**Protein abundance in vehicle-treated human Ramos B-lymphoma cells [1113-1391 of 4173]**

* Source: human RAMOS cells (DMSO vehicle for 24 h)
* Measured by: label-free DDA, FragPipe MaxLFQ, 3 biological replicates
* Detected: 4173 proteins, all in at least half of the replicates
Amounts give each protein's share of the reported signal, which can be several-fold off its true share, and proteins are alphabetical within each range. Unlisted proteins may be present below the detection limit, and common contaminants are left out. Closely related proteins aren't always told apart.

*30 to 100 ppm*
AASDHPPT (L-aminoadipate-semialdehyde dehydrogenase-phosphopantetheinyl transferase) [Q9NRN7]; ACACA (Acetyl-CoA carboxylase 1) [Q13085]; ACAT1 (Acetyl-CoA acetyltransferase, mitochondrial) [P24752]; ADA (Adenosine deaminase) [P00813]; ADAR (Double-stranded RNA-specific adenosine deaminase) [P55265]; ADRM1 (Proteasomal ubiquitin receptor ADRM1) [Q16186]; AFG3L2 (Mitochondrial inner membrane m-AAA protease component AFG3L2) [Q9Y4W6]; AIP (AH receptor-interacting protein) [O00170]; AKR7A2 (Aflatoxin B1 aldehyde reductase member 2) [O43488]; ALDH5A1 (Succinate-semialdehyde dehydrogenase, mitochondrial) [P51649]; ALDOC (Fructose-bisphosphate aldolase C) [P09972]; AP1G1 (AP-1 complex subunit gamma-1) [O43747]; AP2A1 (AP-2 complex subunit alpha-1) [O95782]; AP3B1 (AP-3 complex subunit beta-1) [O00203]; AQR (RNA helicase aquarius) [O60306]; ARHGEF2 (Rho guanine nucleotide exchange factor 2) [Q92974]; ARL1 (ADP-ribosylation factor-like protein 1) [P40616]; ARPC1A (Actin-related protein 2/3 complex subunit 1A) [Q92747].
ATP6V1E1 (V-type proton ATPase subunit E 1) [P36543]; BAG6 (Large proline-rich protein BAG6) [P46379]; BCCIP (BRCA2 and CDKN1A-interacting protein) [Q9P287]; BCL2L1 (Bcl-2-like protein 1) [Q07817]; BRIX1 (Ribosome biogenesis protein BRX1 homolog) [Q8TDN6]; BUD31 (Protein BUD31 homolog) [P41223]; BYSL (Bystin) [Q13895]; C11orf54 (Ester hydrolase C11orf54) [Q9H0W9]; C11orf98 (Uncharacterized protein C11orf98) [E9PRG8]; CAB39 (Calcium-binding protein 39) [Q9Y376]; CAMK2D (Calcium/calmodulin-dependent protein kinase type II subunit delta) [Q13557]; CAPN1 (Calpain-1 catalytic subunit) [P07384]; CCAR1 (Cell division cycle and apoptosis regulator protein 1) [Q8IX12]; CCDC47 (PAT complex subunit CCDC47) [Q96A33]; CD47 (Leukocyte surface antigen CD47) [Q08722]; CDC73 (Parafibromin) [Q6P1J9]; CHD4 (Chromodomain-helicase-DNA-binding protein 4) [Q14839]; CHUK (Inhibitor of nuclear factor kappa-B kinase subunit alpha) [O15111].
CKAP5 (Cytoskeleton-associated protein 5) [Q14008]; CLPTM1 (Putative lipid scramblase CLPTM1) [O96005]; CMPK1 (UMP-CMP kinase) [P30085]; CNN2 (Calponin-2) [Q99439]; CNOT3 (CCR4-NOT transcription complex subunit 3) [O75175]; CNOT9 (CCR4-NOT transcription complex subunit 9) [Q92600]; CNP (2',3'-cyclic-nucleotide 3'-phosphodiesterase) [P09543]; COLGALT1 (Procollagen galactosyltransferase 1) [Q8NBJ5]; COPS4 (COP9 signalosome complex subunit 4) [Q9BT78]; COPS5 (COP9 signalosome complex subunit 5) [Q92905]; COPS6 (COP9 signalosome complex subunit 6) [Q7L5N1]; COPS8 (COP9 signalosome complex subunit 8) [Q99627]; CORO1C (Coronin-1C) [Q9ULV4]; CRYZ (Quinone oxidoreductase) [Q08257]; CTNND1 (Catenin delta-1) [O60716]; CUL3 (Cullin-3) [Q13618]; CYB5A (Cytochrome b5) [P00167]; CZIB (CXXC motif containing zinc binding protein) [Q9NWV4].
DAP3 (Small ribosomal subunit protein mS29) [P51398]; DARS2 (Aspartate--tRNA ligase, mitochondrial) [Q6PI48]; DCTN2 (Dynactin subunit 2) [Q13561]; DDX19A (ATP-dependent RNA helicase DDX19A) [Q9NUU7]; DHX30 (ATP-dependent RNA helicase DHX30) [Q7L2E3]; DIAPH1 (Protein diaphanous homolog 1) [O60610]; DIMT1 (Dimethyladenosine transferase) [Q9UNQ2]; DKC1 (H/ACA ribonucleoprotein complex subunit DKC1) [O60832]; DNAJB6 (DnaJ homolog subfamily B member 6) [O75190]; DNAJC7 (DnaJ homolog subfamily C member 7) [Q99615]; DNAJC9 (DnaJ homolog subfamily C member 9) [Q8WXX5]; DNM1L (Dynamin-1-like protein) [O00429]; DRAP1 (Dr1-associated corepressor) [Q14919]; DYNC1I2 (Cytoplasmic dynein 1 intermediate chain 2) [Q13409]; EDC4 (Enhancer of mRNA-decapping protein 4) [Q6P2E9]; EHD4 (EH domain-containing protein 4) [Q9H223]; EIF2B4 (Translation initiation factor eIF2B subunit delta) [Q9UI10]; EIF4A2 (Eukaryotic initiation factor 4A-II) [Q14240].
ELF1 (ETS-related transcription factor Elf-1) [P32519]; EMC7 (Endoplasmic reticulum membrane protein complex subunit 7) [Q9NPA0]; EML2 (Echinoderm microtubule-associated protein-like 2) [O95834]; ENAH (Protein enabled homolog) [Q8N8S7]; ENY2 (Transcription and mRNA export factor ENY2) [Q9NPA8]; ERAL1 (GTPase Era, mitochondrial) [O75616]; ERGIC1 (Endoplasmic reticulum-Golgi intermediate compartment protein 1) [Q969X5]; ESD (S-formylglutathione hydrolase) [P10768]; FAM98B (Protein FAM98B) [Q52LJ0]; FBXO22 (F-box only protein 22) [Q8NEZ5]; FCRLA (Fc receptor-like A) [Q7L513]; FERMT3 (Fermitin family homolog 3) [Q86UX7]; FH (Fumarate hydratase, mitochondrial) [P07954]; FLNA (Filamin-A) [P21333]; FUBP3 (Far upstream element-binding protein 3) [Q96I24]; GALK1 (Galactokinase) [P51570]; GATD3B (Glutamine amidotransferase-like class 1 domain-containing protein 3B, mitochondrial) [A0A0B4J2D5]; GCDH (Glutaryl-CoA dehydrogenase, mitochondrial) [Q92947].
GET3 (ATPase GET3) [O43681]; GFM1 (Elongation factor G, mitochondrial) [Q96RP9]; GFUS (GDP-L-fucose synthase) [Q13630]; GGA2 (ADP-ribosylation factor-binding protein GGA2) [Q9UJY4]; GGCT (Gamma-glutamylcyclotransferase) [O75223]; GLG1 (Golgi apparatus protein 1) [Q92896]; GLOD4 (Glyoxalase domain-containing protein 4) [Q9HC38]; GLRX (Glutaredoxin-1) [P35754]; GNL3 (Guanine nucleotide-binding protein-like 3) [Q9BVP2]; GOSR1 (Golgi SNAP receptor complex member 1) [O95249]; GPS1 (COP9 signalosome complex subunit 1) [Q13098]; GSS (Glutathione synthetase) [P48637]; GTF2F2 (General transcription factor IIF subunit 2) [P13984]; HCFC1 (Host cell factor 1) [P51610]; HK2 (Hexokinase-2) [P52789]; HMGB3 (High mobility group protein B3) [O15347]; HMOX2 (Heme oxygenase 2) [P30519]; HSD17B4 (Peroxisomal multifunctional enzyme type 2) [P51659].
HSPBP1 (Hsp70-binding protein 1) [Q9NZL4]; ICAM1 (Intercellular adhesion molecule 1) [P05362]; IDH3B (Isocitrate dehydrogenase [NAD] subunit beta, mitochondrial) [O43837]; IGF2BP3 (Insulin-like growth factor 2 mRNA-binding protein 3) [O00425]; IPO4 (Importin-4) [Q8TEX9]; JPT1 (Jupiter microtubule associated homolog 1) [Q9UK76]; JPT2 (Jupiter microtubule associated homolog 2) [Q9H910]; KIF5B (Kinesin-1 heavy chain) [P33176]; KPNA1 (Importin subunit alpha-5) [P52294]; KRR1 (KRR1 small subunit processome component homolog) [Q13601]; LAMP2 (Lysosome-associated membrane glycoprotein 2) [P13473]; LASP1 (LIM and SH3 domain protein 1) [Q14847]; LCK (Tyrosine-protein kinase Lck) [P06239]; LETM1 (Mitochondrial proton/calcium exchanger protein) [O95202]; LLPH (Protein LLP homolog) [Q9BRT6]; LMNB2 (Lamin-B2) [Q03252]; LNPEP (Leucyl-cystinyl aminopeptidase) [Q9UIQ6]; LSM6 (U6 snRNA-associated Sm-like protein LSm6) [P62312].
LUC7L3 (Luc7-like protein 3) [O95232]; MBD2 (Methyl-CpG-binding domain protein 2) [Q9UBB5]; MMGT1 (ER membrane protein complex subunit 5) [Q8N4V1]; MOGS (Mannosyl-oligosaccharide glucosidase) [Q13724]; MRPL19 (Large ribosomal subunit protein bL19m) [P49406]; MRPS16 (Small ribosomal subunit protein bS16m) [Q9Y3D3]; MRPS27 (Small ribosomal subunit protein mS27) [Q92552]; MTA2 (Metastasis-associated protein MTA2) [O94776]; MTREX (Exosome RNA helicase MTR4) [P42285]; MVK (Mevalonate kinase) [Q03426]; MYBBP1A (Myb-binding protein 1A) [Q9BQG0]; MYCBP (c-Myc-binding protein) [Q99417]; MYH10 (Myosin-10) [P35580]; MYO1G (Unconventional myosin-Ig) [B0I1T2]; NAA10 (N-alpha-acetyltransferase 10) [P41227]; NAT10 (RNA cytidine acetyltransferase) [Q9H0A0]; NDUFA6 (NADH dehydrogenase [ubiquinone] 1 alpha subcomplex subunit 6) [P56556]; NDUFB6 (NADH dehydrogenase [ubiquinone] 1 beta subcomplex subunit 6) [O95139].
NDUFB9 (NADH dehydrogenase [ubiquinone] 1 beta subcomplex subunit 9) [Q9Y6M9]; NDUFS2 (NADH dehydrogenase [ubiquinone] iron-sulfur protein 2, mitochondrial) [O75306]; NIFK (MKI67 FHA domain-interacting nucleolar phosphoprotein) [Q9BYG3]; NIPSNAP1 (Protein NipSnap homolog 1) [Q9BPW8]; NOB1 (RNA-binding protein NOB1) [Q9ULX3]; NOC2L (Nucleolar complex protein 2 homolog) [Q9Y3T9]; NOP16 (Nucleolar protein 16) [Q9Y3C1]; NOSIP (Nitric oxide synthase-interacting protein) [Q9Y314]; NSDHL (Sterol-4-alpha-carboxylate 3-dehydrogenase, decarboxylating) [Q15738]; NSFL1C (NSFL1 cofactor p47) [Q9UNZ2]; NT5C3A (Cytosolic 5'-nucleotidase 3A) [Q9H0P0]; NUP155 (Nuclear pore complex protein Nup155) [O75694]; NUP93 (Nuclear pore complex protein Nup93) [Q8N1F7]; OAS2 (2'-5'-oligoadenylate synthase 2) [P29728]; OCIAD1 (OCIA domain-containing protein 1) [Q9NX40]; OGDH (2-oxoglutarate dehydrogenase complex component E1) [Q02218]; OSTF1 (Osteoclast-stimulating factor 1) [Q92882]; PACSIN2 (Protein kinase C and casein kinase substrate in neurons protein 2) [Q9UNF0].
PAFAH1B1 (Platelet-activating factor acetylhydrolase IB subunit beta) [P43034]; PAFAH1B2 (Platelet-activating factor acetylhydrolase IB subunit alpha2) [P68402]; PAPSS1 (Bifunctional 3'-phosphoadenosine 5'-phosphosulfate synthase 1) [O43252]; PDCD11 (Protein RRP5 homolog) [Q14690]; PDCD4 (Programmed cell death protein 4) [Q53EL6]; PDE12 (2',5'-phosphodiesterase 12) [Q6L8Q7]; PDHA1 (Pyruvate dehydrogenase E1 component subunit alpha, somatic form, mitochondrial) [P08559]; PDHB (Pyruvate dehydrogenase E1 component subunit beta, mitochondrial) [P11177]; PDS5A (Sister chromatid cohesion protein PDS5 homolog A) [Q29RF7]; PDS5B (Sister chromatid cohesion protein PDS5 homolog B) [Q9NTI5]; PES1 (Pescadillo homolog) [O00541]; PFDN4 (Prefoldin subunit 4) [Q9NQP4]; PGRMC2 (Membrane-associated progesterone receptor component 2) [O15173]; PHF6 (PHD finger protein 6) [Q8IWS0]; PLEC (Plectin) [Q15149]; PMPCB (Mitochondrial-processing peptidase subunit beta) [O75439]; PNPT1 (Polyribonucleotide nucleotidyltransferase 1, mitochondrial) [Q8TCS8]; POLR2B (DNA-directed RNA polymerase II subunit RPB2) [P30876].
POLR2H (DNA-directed RNA polymerases I, II, and III subunit RPABC3) [P52434]; POR (NADPH--cytochrome P450 reductase) [P16435]; PPIH (Peptidyl-prolyl cis-trans isomerase H) [O43447]; PPM1G (Protein phosphatase 1G) [O15355]; PPP1R2 (Protein phosphatase inhibitor 2) [P41236]; PRKAR2A (cAMP-dependent protein kinase type II-alpha regulatory subunit) [P13861]; PRPF31 (U4/U6 small nuclear ribonucleoprotein Prp31) [Q8WWY3]; PRPSAP2 (Phosphoribosyl pyrophosphate synthase-associated protein 2) [O60256]; PSMB10 (Proteasome subunit beta type-10) [P40306]; PSMB5 (Proteasome subunit beta type-5) [P28074]; PSMD9 (26S proteasome non-ATPase regulatory subunit 9) [O00233]; PTPRC (Receptor-type tyrosine-protein phosphatase C) [P08575]; PTRH2 (Peptidyl-tRNA hydrolase 2, mitochondrial) [Q9Y3E5]; PYGB (Glycogen phosphorylase, brain form) [P11216]; RAB6A (Ras-related protein Rab-6A) [P20340]; RAD21 (Double-strand-break repair protein rad21 homolog) [O60216]; RALB (Ras-related protein Ral-B) [P11234]; RANGAP1 (Ran GTPase-activating protein 1) [P46060].
RBM17 (Splicing factor 45) [Q96I25]; RBM34 (RNA-binding protein 34) [P42696]; RBM4 (RNA-binding protein 4) [Q9BWF3]; RCSD1 (CapZ-interacting protein) [Q6JBY9]; RELA (Transcription factor p65) [Q04206]; RER1 (Protein RER1) [O15258]; RFC2 (Replication factor C subunit 2) [P35250]; RFC4 (Replication factor C subunit 4) [P35249]; RNASEH2A (Ribonuclease H2 subunit A) [O75792]; RPA3 (Replication protein A 14 kDa subunit) [P35244]; RPS15 (Small ribosomal subunit protein uS19) [P62841]; RRBP1 (Ribosome-binding protein 1) [Q9P2E9]; RRM1 (Ribonucleoside-diphosphate reductase large subunit) [P23921]; RTN4 (Reticulon-4) [Q9NQC3]; SACM1L (Phosphatidylinositol-3-phosphatase SAC1) [Q9NTJ5]; SAMM50 (Sorting and assembly machinery component 50 homolog) [Q9Y512]; SART3 (Spliceosome associated factor 3, U4/U6 recycling protein) [Q15020]; SCAMP3 (Secretory carrier-associated membrane protein 3) [O14828].
SEC11A (Signal peptidase complex catalytic subunit SEC11A) [P67812]; SEC23IP (SEC23-interacting protein) [Q9Y6Y8]; SEPHS1 (Selenide, water dikinase 1) [P49903]; SH3BGRL (Adapter SH3BGRL) [O75368]; SHMT1 (Serine hydroxymethyltransferase, cytosolic) [P34896]; SKIC3 (Superkiller complex protein 3) [Q6PGP7]; SLC16A1 (Monocarboxylate transporter 1) [P53985]; SLC25A1 (Tricarboxylate transport protein, mitochondrial) [P53007]; SMARCA4 (SWI/SNF-related matrix-associated actin-dependent regulator of chromatin subfamily A member 4) [P51532]; SMU1 (WD40 repeat-containing protein SMU1) [Q2TAY7]; SNRPE (Small nuclear ribonucleoprotein E) [P62304]; SNX1 (Sorting nexin-1) [Q13596]; SNX2 (Sorting nexin-2) [O60749]; SNX3 (Sorting nexin-3) [O60493]; SNX6 (Sorting nexin-6) [Q9UNH7]; SON (Protein SON) [P18583]; SPAG9 (C-Jun-amino-terminal kinase-interacting protein 4) [O60271]; SPTLC1 (Serine palmitoyltransferase 1) [O15269].
SRPK1 (SRSF protein kinase 1) [Q96SB4]; SRSF10 (Serine/arginine-rich splicing factor 10) [O75494]; SRSF11 (Serine/arginine-rich splicing factor 11) [Q05519]; STT3B (Dolichyl-diphosphooligosaccharide--protein glycosyltransferase subunit STT3B) [Q8TCJ2]; STX12 (Syntaxin-12) [Q86Y82]; STX7 (Syntaxin-7) [O15400]; SURF4 (Surfeit locus protein 4) [O15260]; SYVN1 (E3 ubiquitin-protein ligase synoviolin) [Q86TM6]; TAPBP (Tapasin) [O15533]; TCOF1 (Treacle protein) [Q13428]; THOC7 (THO complex subunit 7) [Q6I9Y2]; THYN1 (Thymocyte nuclear protein 1) [Q9P016]; TIAL1 (Nucleolysin TIAR) [Q01085]; TM9SF2 (Transmembrane 9 superfamily member 2) [Q99805]; TM9SF3 (Transmembrane 9 superfamily member 3) [Q9HD45]; TM9SF4 (Transmembrane 9 superfamily member 4) [Q92544]; TMCO1 (Calcium load-activated calcium channel) [Q9UM00]; TMEM165 (Putative divalent cation/proton antiporter TMEM165) [Q9HC07].
TMOD3 (Tropomodulin-3) [Q9NYL9]; TMX1 (Thioredoxin-related transmembrane protein 1) [Q9H3N1]; TOMM22 (Mitochondrial import receptor subunit TOM22 homolog) [Q9NS69]; TPD52 (Tumor protein D52) [P55327]; TPR (Nucleoprotein TPR) [P12270]; TRAPPC3 (Trafficking protein particle complex subunit 3) [O43617]; TWF2 (Twinfilin-2) [Q6IBS0]; TXNRD1 (Thioredoxin reductase 1, cytoplasmic) [Q16881]; UBA5 (Ubiquitin-like modifier-activating enzyme 5) [Q9GZZ9]; UBE2G1 (Ubiquitin-conjugating enzyme E2 G1) [P62253]; UBE2M (NEDD8-conjugating enzyme Ubc12) [P61081]; UBL5 (Ubiquitin-like protein 5) [Q9BZL1]; UBQLN1 (Ubiquilin-1) [Q9UMX0]; UBR5 (E3 ubiquitin-protein ligase UBR5) [O95071]; UROD (Uroporphyrinogen decarboxylase) [P06132]; USP39 (Ubiquitin carboxyl-terminal hydrolase 39) [Q53GS9]; VAMP3 (Vesicle-associated membrane protein 3) [Q15836]; VAPB (Vesicle-associated membrane protein-associated protein B/C) [O95292].
VDAC3 (Non-selective voltage-gated ion channel VDAC3) [Q9Y277]; VPS4B (Vacuolar protein sorting-associated protein 4B) [O75351]; WDR12 (Ribosome biogenesis protein WDR12) [Q9GZL7]; WDR77 (Methylosome protein WDR77) [Q9BQA1]; WIPF1 (WAS/WASL-interacting protein family member 1) [O43516]; XPNPEP1 (Xaa-Pro aminopeptidase 1) [Q9NQW7]; XPO7 (Exportin-7) [Q9UIA9]; YBX3 (Y-box-binding protein 3) [P16989]; YTHDF2 (YTH domain-containing family protein 2) [Q9Y5A9].